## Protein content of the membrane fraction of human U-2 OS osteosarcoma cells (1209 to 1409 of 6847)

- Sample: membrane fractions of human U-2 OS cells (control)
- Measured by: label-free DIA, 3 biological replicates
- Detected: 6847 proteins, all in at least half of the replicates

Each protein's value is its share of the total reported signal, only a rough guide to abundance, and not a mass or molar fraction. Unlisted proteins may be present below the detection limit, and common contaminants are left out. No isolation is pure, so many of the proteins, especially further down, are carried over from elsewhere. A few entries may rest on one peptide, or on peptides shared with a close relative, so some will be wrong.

| rank | gene | description | abundance (%) | seen in |
| --- | --- | --- | --- | --- |
| 1209 | BLVRB | Flavin reductase (NADPH) | 0.014 | 3/3 |
| 1210 | PTCD3 | Small ribosomal subunit protein mS39 | 0.014 | 3/3 |
| 1211 | APOBEC3B | DNA dC->dU-editing enzyme APOBEC-3B | 0.014 | 3/3 |
| 1212 | GFM2 | Ribosome-releasing factor 2, mitochondrial | 0.014 | 3/3 |
| 1213 | CPSF3 | Cleavage and polyadenylation specificity factor subunit 3 | 0.014 | 3/3 |
| 1214 | SMARCC1 | SWI/SNF complex subunit SMARCC1 | 0.014 | 3/3 |
| 1215 | NUP43 | Nucleoporin Nup43 | 0.013 | 3/3 |
| 1216 | FUBP3 | Far upstream element-binding protein 3 | 0.013 | 3/3 |
| 1217 | CAND1 | Cullin-associated NEDD8-dissociated protein 1 | 0.013 | 3/3 |
| 1218 | CADM4 | Cell adhesion molecule 4 | 0.013 | 3/3 |
| 1219 | TSPAN6 | Tetraspanin-6 | 0.013 | 3/3 |
| 1220 | EIF6 | Eukaryotic translation initiation factor 6 | 0.013 | 3/3 |
| 1221 | FKBP8 | Peptidyl-prolyl cis-trans isomerase FKBP8 | 0.013 | 3/3 |
| 1222 | ARFGAP1 | ADP-ribosylation factor GTPase-activating protein 1 | 0.013 | 3/3 |
| 1223 | PLCD3 | 1-phosphatidylinositol 4,5-bisphosphate phosphodiesterase delta-3 | 0.013 | 3/3 |
| 1224 | PRPF40A | Pre-mRNA-processing factor 40 homolog A | 0.013 | 3/3 |
| 1225 | IER3IP1 | Immediate early response 3-interacting protein 1 | 0.013 | 3/3 |
| 1226 | MSH6 | DNA mismatch repair protein Msh6 | 0.013 | 3/3 |
| 1227 | PRPF19 | Pre-mRNA-processing factor 19 | 0.013 | 3/3 |
| 1228 | ATPAF1 | ATP synthase mitochondrial F1 complex assembly factor 1 | 0.013 | 3/3 |
| 1229 | DDRGK1 | DDRGK domain-containing protein 1 | 0.013 | 3/3 |
| 1230 | MARS1 | Methionine--tRNA ligase, cytoplasmic | 0.013 | 3/3 |
| 1231 | PODXL | Podocalyxin | 0.013 | 3/3 |
| 1232 | PPP1R10 | Serine/threonine-protein phosphatase 1 regulatory subunit 10 | 0.013 | 3/3 |
| 1233 | REEP6 | Receptor expression-enhancing protein 6 | 0.013 | 3/3 |
| 1234 | ARPC2 | Actin-related protein 2/3 complex subunit 2 | 0.013 | 3/3 |
| 1235 | HSD17B11 | Estradiol 17-beta-dehydrogenase 11 | 0.013 | 3/3 |
| 1236 | RANGAP1 | Ran GTPase-activating protein 1 | 0.013 | 3/3 |
| 1237 | VPS35 | Vacuolar protein sorting-associated protein 35 | 0.013 | 3/3 |
| 1238 | ASPH | Aspartyl/asparaginyl beta-hydroxylase | 0.013 | 3/3 |
| 1239 | EIF1 | Eukaryotic translation initiation factor 1 | 0.013 | 3/3 |
| 1240 | NOP56 | Nucleolar protein 56 | 0.013 | 3/3 |
| 1241 | NDUFS8 | NADH dehydrogenase [ubiquinone] iron-sulfur protein 8, mitochondrial | 0.013 | 3/3 |
| 1242 | MRM1 | rRNA methyltransferase 1, mitochondrial | 0.013 | 3/3 |
| 1243 | PNO1 | RNA-binding protein PNO1 | 0.013 | 3/3 |
| 1244 | STIM1 | Stromal interaction molecule 1 | 0.013 | 3/3 |
| 1245 | TOMM6 | Mitochondrial import receptor subunit TOM6 homolog | 0.013 | 3/3 |
| 1246 | NOL6 | Nucleolar protein 6 | 0.013 | 3/3 |
| 1247 | NOL11 | Nucleolar protein 11 | 0.013 | 3/3 |
| 1248 | SRC | Proto-oncogene tyrosine-protein kinase Src | 0.013 | 3/3 |
| 1249 | SKIC3 | Superkiller complex protein 3 | 0.013 | 3/3 |
| 1250 | MRPL38 | Large ribosomal subunit protein mL38 | 0.013 | 3/3 |
| 1251 | ZDHHC12 | Palmitoyltransferase ZDHHC12 | 0.013 | 2/3 |
| 1252 | BCL2L13 | Bcl-2-like protein 13 | 0.013 | 3/3 |
| 1253 | CDC16 | Cell division cycle protein 16 homolog | 0.013 | 3/3 |
| 1254 | NCAPG | Condensin complex subunit 3 | 0.013 | 3/3 |
| 1255 | MRPS14 | Small ribosomal subunit protein uS14m | 0.013 | 3/3 |
| 1256 | NOMO2 | BOS complex subunit NOMO2 | 0.013 | 3/3 |
| 1257 | CD276 | CD276 antigen | 0.013 | 3/3 |
| 1258 | RPS14 | Small ribosomal subunit protein uS11 | 0.013 | 3/3 |
| 1259 | SRRT | Serrate RNA effector molecule homolog | 0.013 | 3/3 |
| 1260 | EMG1 | Ribosomal RNA small subunit methyltransferase NEP1 | 0.013 | 3/3 |
| 1261 | RUVBL2 | RuvB-like 2 | 0.013 | 3/3 |
| 1262 | VIRMA | Protein virilizer homolog | 0.013 | 3/3 |
| 1263 | POM121 | Nuclear envelope pore membrane protein POM 121 | 0.013 | 3/3 |
| 1264 | PRP4K | Serine/threonine-protein kinase PRP4 homolog | 0.013 | 3/3 |
| 1265 | DDX52 | Probable ATP-dependent RNA helicase DDX52 | 0.013 | 3/3 |
| 1266 | SLC38A2 | Sodium-coupled neutral amino acid symporter 2 | 0.013 | 3/3 |
| 1267 | VAPB | Vesicle-associated membrane protein-associated protein B/C | 0.013 | 3/3 |
| 1268 | PELP1 | Proline-, glutamic acid- and leucine-rich protein 1 | 0.013 | 3/3 |
| 1269 | JAGN1 | Protein jagunal homolog 1 | 0.013 | 3/3 |
| 1270 | NOP58 | Nucleolar protein 58 | 0.013 | 3/3 |
| 1271 | ESF1 | ESF1 homolog | 0.013 | 3/3 |
| 1272 | CACYBP | Calcyclin-binding protein | 0.013 | 3/3 |
| 1273 | DKC1 | H/ACA ribonucleoprotein complex subunit DKC1 | 0.013 | 3/3 |
| 1274 | UTP4 | U3 small nucleolar RNA-associated protein 4 homolog | 0.013 | 3/3 |
| 1275 | ISCA2 | Iron-sulfur cluster assembly 2 homolog, mitochondrial | 0.013 | 3/3 |
| 1276 | KRR1 | KRR1 small subunit processome component homolog | 0.013 | 3/3 |
| 1277 | TOR1AIP2 | Torsin-1A-interacting protein 2 | 0.013 | 3/3 |
| 1278 | FAM98B | Protein FAM98B | 0.013 | 3/3 |
| 1279 | NUP58 | Nucleoporin p58/p45 | 0.013 | 3/3 |
| 1280 | RBM4B | RNA-binding protein 4B | 0.013 | 3/3 |
| 1281 | GPAT4 | Glycerol-3-phosphate acyltransferase 4 | 0.013 | 3/3 |
| 1282 | TOR1B | Torsin-1B | 0.013 | 3/3 |
| 1283 | TACO1 | Translational activator of cytochrome c oxidase 1 | 0.013 | 3/3 |
| 1284 | SRRM1 | Serine/arginine repetitive matrix protein 1 | 0.013 | 3/3 |
| 1285 | CKAP5 | Cytoskeleton-associated protein 5 | 0.013 | 3/3 |
| 1286 | PRNP | Major prion protein | 0.013 | 3/3 |
| 1287 | SNTB2 | Beta-2-syntrophin | 0.013 | 3/3 |
| 1288 | MCM6 | DNA replication licensing factor MCM6 | 0.013 | 3/3 |
| 1289 | TSFM | Elongation factor Ts, mitochondrial | 0.013 | 3/3 |
| 1290 | CLPX | ATP-dependent clpX-like chaperone, mitochondrial | 0.013 | 3/3 |
| 1291 | OPA1 | Dynamin-like GTPase OPA1, mitochondrial | 0.013 | 3/3 |
| 1292 | SRP68 | Signal recognition particle subunit SRP68 | 0.013 | 3/3 |
| 1293 | POMK | Protein O-mannose kinase | 0.012 | 3/3 |
| 1294 | FABP5 | Fatty acid-binding protein 5 | 0.012 | 3/3 |
| 1295 | CEPT1 | Choline/ethanolaminephosphotransferase 1 | 0.012 | 3/3 |
| 1296 | CCDC120 | Coiled-coil domain-containing protein 120 | 0.012 | 2/3 |
| 1297 | DHPS | Deoxyhypusine synthase | 0.012 | 3/3 |
| 1298 | TPD52L1 | Tumor protein D53 | 0.012 | 3/3 |
| 1299 | TSPAN9 | Tetraspanin-9 | 0.012 | 3/3 |
| 1300 | TRIP12 | E3 ubiquitin-protein ligase TRIP12 | 0.012 | 3/3 |
| 1301 | CSNK2A1 | Casein kinase II subunit alpha | 0.012 | 3/3 |
| 1302 | RFT1 | Man(5)GlcNAc(2)-PP-dolichol translocation protein RFT1 | 0.012 | 3/3 |
| 1303 | ATP1B1 | Sodium/potassium-transporting ATPase subunit beta-1 | 0.012 | 3/3 |
| 1304 | SLC30A7 | Zinc transporter 7 | 0.012 | 3/3 |
| 1305 | EMP3 | Epithelial membrane protein 3 | 0.012 | 3/3 |
| 1306 | GNB3 | Guanine nucleotide-binding protein G(I)/G(S)/G(T) subunit beta-3 | 0.012 | 3/3 |
| 1307 | PNPLA6 | Patatin-like phospholipase domain-containing protein 6 | 0.012 | 3/3 |
| 1308 | NOC4L | Nucleolar complex protein 4 homolog | 0.012 | 3/3 |
| 1309 | CORO1B | Coronin-1B | 0.012 | 3/3 |
| 1310 | PPT1 | Palmitoyl-protein thioesterase 1 | 0.012 | 3/3 |
| 1311 | BYSL | Bystin | 0.012 | 3/3 |
| 1312 | TUBA3E | Tubulin alpha-3E chain | 0.012 | 3/3 |
| 1313 | QSOX2 | Sulfhydryl oxidase 2 | 0.012 | 3/3 |
| 1314 | YWHAG | 14-3-3 protein gamma | 0.012 | 3/3 |
| 1315 | CD2AP | CD2-associated protein | 0.012 | 3/3 |
| 1316 | TMEM165 | Putative divalent cation/proton antiporter TMEM165 | 0.012 | 3/3 |
| 1317 | FASTKD2 | FAST kinase domain-containing protein 2, mitochondrial | 0.012 | 3/3 |
| 1318 | MTX2 | Metaxin-2 | 0.012 | 3/3 |
| 1319 | GNPNAT1 | Glucosamine 6-phosphate N-acetyltransferase | 0.012 | 3/3 |
| 1320 | DAG1 | Dystroglycan 1 | 0.012 | 3/3 |
| 1321 | HMGCL | Hydroxymethylglutaryl-CoA lyase, mitochondrial | 0.012 | 3/3 |
| 1322 | COQ9 | Ubiquinone biosynthesis protein COQ9, mitochondrial | 0.012 | 3/3 |
| 1323 | LASP1 | LIM and SH3 domain protein 1 | 0.012 | 3/3 |
| 1324 | NUP50 | Nuclear pore complex protein Nup50 | 0.012 | 3/3 |
| 1325 | TIMM17A | Mitochondrial import inner membrane translocase subunit Tim17-A | 0.012 | 3/3 |
| 1326 | CD9 | CD9 antigen | 0.012 | 3/3 |
| 1327 | MRPL14 | Large ribosomal subunit protein uL14m | 0.012 | 3/3 |
| 1328 | AP1G1 | AP-1 complex subunit gamma-1 | 0.012 | 3/3 |
| 1329 | MFSD10 | Major facilitator superfamily domain-containing protein 10 | 0.012 | 3/3 |
| 1330 | TMEM161A | Transmembrane protein 161A | 0.012 | 3/3 |
| 1331 | RAB5A | Ras-related protein Rab-5A | 0.012 | 3/3 |
| 1332 | TIAL1 | Nucleolysin TIAR | 0.012 | 3/3 |
| 1333 | MRTO4 | mRNA turnover protein 4 homolog | 0.012 | 3/3 |
| 1334 | CRNKL1 | Crooked neck-like protein 1 | 0.012 | 3/3 |
| 1335 | SEPTIN7 | Septin-7 | 0.012 | 3/3 |
| 1336 | ACOX3 | Peroxisomal acyl-coenzyme A oxidase 3 | 0.012 | 3/3 |
| 1337 | PSME3 | Proteasome activator complex subunit 3 | 0.012 | 3/3 |
| 1338 | UBA1 | Ubiquitin-like modifier-activating enzyme 1 | 0.012 | 3/3 |
| 1339 | TMED4 | Transmembrane emp24 domain-containing protein 4 | 0.012 | 3/3 |
| 1340 | NDUFS5 | NADH dehydrogenase [ubiquinone] iron-sulfur protein 5 | 0.012 | 3/3 |
| 1341 | AKR7A2 | Aflatoxin B1 aldehyde reductase member 2 | 0.012 | 3/3 |
| 1342 | ATP5MK | ATP synthase F(0) complex subunit k, mitochondrial | 0.012 | 3/3 |
| 1343 | MRPL57 | Large ribosomal subunit protein mL63 | 0.012 | 3/3 |
| 1344 | EMC2 | ER membrane protein complex subunit 2 | 0.012 | 3/3 |
| 1345 | ECE1 | Endothelin-converting enzyme 1 | 0.012 | 3/3 |
| 1346 | RAC1 | Ras-related C3 botulinum toxin substrate 1 | 0.012 | 3/3 |
| 1347 | ARPC1B | Actin-related protein 2/3 complex subunit 1B | 0.012 | 3/3 |
| 1348 | MMP15 | Matrix metalloproteinase-15 | 0.012 | 3/3 |
| 1349 | NDUFAF2 | NADH dehydrogenase [ubiquinone] 1 alpha subcomplex assembly factor 2 | 0.012 | 3/3 |
| 1350 | ATP6V1B2 | V-type proton ATPase subunit B, brain isoform | 0.012 | 3/3 |
| 1351 | BPNT2 | Golgi-resident adenosine 3',5'-bisphosphate 3'-phosphatase | 0.012 | 3/3 |
| 1352 | EXOSC6 | Exosome complex component MTR3 | 0.012 | 3/3 |
| 1353 | FLOT2 | Flotillin-2 | 0.012 | 3/3 |
| 1354 | ALDH4A1 | Delta-1-pyrroline-5-carboxylate dehydrogenase, mitochondrial | 0.012 | 3/3 |
| 1355 | NAPG | Gamma-soluble NSF attachment protein | 0.012 | 3/3 |
| 1356 | MGME1 | Mitochondrial genome maintenance exonuclease 1 | 0.012 | 3/3 |
| 1357 | SNX3 | Sorting nexin-3 | 0.012 | 3/3 |
| 1358 | RARS1 | Arginine--tRNA ligase, cytoplasmic | 0.012 | 3/3 |
| 1359 | PDHX | Pyruvate dehydrogenase protein X component, mitochondrial | 0.012 | 3/3 |
| 1360 | SLC9A6 | Sodium/hydrogen exchanger 6 | 0.012 | 3/3 |
| 1361 | MTCH1 | Mitochondrial carrier homolog 1 | 0.012 | 3/3 |
| 1362 | PRRC1 | Protein PRRC1 | 0.012 | 3/3 |
| 1363 | MAP7D1 | MAP7 domain-containing protein 1 | 0.012 | 3/3 |
| 1364 | SLC30A6 | Zinc transporter 6 | 0.012 | 3/3 |
| 1365 | AHCY | Adenosylhomocysteinase | 0.012 | 3/3 |
| 1366 | MESD | LRP chaperone MESD | 0.012 | 3/3 |
| 1367 | DDX46 | Probable ATP-dependent RNA helicase DDX46 | 0.012 | 3/3 |
| 1368 | ANO6 | Anoctamin-6 | 0.011 | 3/3 |
| 1369 | MANF | Mesencephalic astrocyte-derived neurotrophic factor | 0.011 | 3/3 |
| 1370 | STRAP | Serine-threonine kinase receptor-associated protein | 0.011 | 3/3 |
| 1371 | THOC2 | THO complex subunit 2 | 0.011 | 3/3 |
| 1372 | ARL15 | ADP-ribosylation factor-like protein 15 | 0.011 | 3/3 |
| 1373 | PUM3 | Pumilio homolog 3 | 0.011 | 3/3 |
| 1374 | UFL1 | E3 UFM1-protein ligase 1 | 0.011 | 3/3 |
| 1375 | NOC3L | Nucleolar complex protein 3 homolog | 0.011 | 3/3 |
| 1376 | MRPL58 | Large ribosomal subunit protein mL62 | 0.011 | 3/3 |
| 1377 | SH3GLB1 | Endophilin-B1 | 0.011 | 3/3 |
| 1378 | IMP3 | U3 small nucleolar ribonucleoprotein protein IMP3 | 0.011 | 3/3 |
| 1379 | SUB1 | Activated RNA polymerase II transcriptional coactivator p15 | 0.011 | 3/3 |
| 1380 | SRSF9 | Serine/arginine-rich splicing factor 9 | 0.011 | 3/3 |
| 1381 | FAM91A1 | Protein FAM91A1 | 0.011 | 3/3 |
| 1382 | SIRT3 | NAD-dependent protein deacetylase sirtuin-3, mitochondrial | 0.011 | 3/3 |
| 1383 | AGK | Acylglycerol kinase, mitochondrial | 0.011 | 3/3 |
| 1384 | DNAJC3 | DnaJ homolog subfamily C member 3 | 0.011 | 3/3 |
| 1385 | PSMA4 | Proteasome subunit alpha type-4 | 0.011 | 3/3 |
| 1386 | ANXA6 | Annexin A6 | 0.011 | 3/3 |
| 1387 | GSDME | Gasdermin-E | 0.011 | 3/3 |
| 1388 | RAB2B | Ras-related protein Rab-2B | 0.011 | 3/3 |
| 1389 | FAM83C | Protein FAM83C | 0.011 | 2/3 |
| 1390 | GGA3 | ADP-ribosylation factor-binding protein GGA3 | 0.011 | 3/3 |
| 1391 | GGH | Gamma-glutamyl hydrolase | 0.011 | 3/3 |
| 1392 | GUSB | Beta-glucuronidase | 0.011 | 3/3 |
| 1393 | ARHGDIA | Rho GDP-dissociation inhibitor 1 | 0.011 | 3/3 |
| 1394 | CASK | Peripheral plasma membrane protein CASK | 0.011 | 3/3 |
| 1395 | C19orf25 | UPF0449 protein C19orf25 | 0.011 | 3/3 |
| 1396 | DCXR | L-xylulose reductase | 0.011 | 3/3 |
| 1397 | HDGF | Hepatoma-derived growth factor | 0.011 | 3/3 |
| 1398 | UBE2D3 | Ubiquitin-conjugating enzyme E2 D3 | 0.011 | 3/3 |
| 1399 | TCERG1 | Transcription elongation regulator 1 | 0.011 | 3/3 |
| 1400 | REXO2 | Oligoribonuclease, mitochondrial | 0.011 | 3/3 |
| 1401 | DDX50 | ATP-dependent RNA helicase DDX50 | 0.011 | 3/3 |
| 1402 | RPRD2 | Regulation of nuclear pre-mRNA domain-containing protein 2 | 0.011 | 3/3 |
| 1403 | PTGR3 | Prostaglandin reductase 3 | 0.011 | 3/3 |
| 1404 | CSNK2A2 | Casein kinase II subunit alpha' | 0.011 | 3/3 |
| 1405 | CHST14 | Carbohydrate sulfotransferase 14 | 0.011 | 3/3 |
| 1406 | RHOB | Rho-related GTP-binding protein RhoB | 0.011 | 3/3 |
| 1407 | BAIAP2 | BAR/IMD domain-containing adapter protein 2 | 0.011 | 3/3 |
| 1408 | HNRNPH2 | Heterogeneous nuclear ribonucleoprotein H2 | 0.011 | 3/3 |
| 1409 | CHTF18 | Chromosome transmission fidelity protein 18 homolog | 0.011 | 3/3 |